**PP_1941 (HTH tetR-type domain-containing protein), Pseudomonas putida**

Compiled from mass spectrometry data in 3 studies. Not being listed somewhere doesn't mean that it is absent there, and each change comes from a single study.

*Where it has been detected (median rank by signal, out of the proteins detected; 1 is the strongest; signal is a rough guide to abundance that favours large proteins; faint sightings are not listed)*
cultured cells; no. 1400 of 2800 (2 studies, 410 to 2500)

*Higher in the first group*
Pseudomonas putida KT2440 wild-type strain cultures; acetate vs glucose as carbon source: 1.5× (n=3)
Pseudomonas putida KT2440 wild-type strain cultures; glucose with acetate vs glucose alone: 1.6× (n=3)

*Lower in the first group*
Pseudomonas putida KT2440 engineered strain 2595; 48 h vs 8 h in deepwell plates: 1.9× (n=3)